F13B12.4 – Putative pyridoxal-phosphate dependent protein F13B12.4 in Caenorhabditis elegans [Q19374]

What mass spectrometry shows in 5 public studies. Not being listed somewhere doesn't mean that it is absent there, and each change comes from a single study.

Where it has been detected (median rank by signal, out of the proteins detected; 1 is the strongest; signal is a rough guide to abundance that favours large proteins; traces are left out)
- dauer larva — #1100 of 3100 (1 study)
- whole body — #1900 of 5000 (2 studies, 1900 to 2000)
- whole organism — #3100 of 5300 (1 study)
- young adult — #3300 of 4900 (1 study)

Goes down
- whole daf-2(e1370) mutant Caenorhabditis elegans larvae | L3 larvae (exiting dauer) vs dauer larvae | 20× (n=3)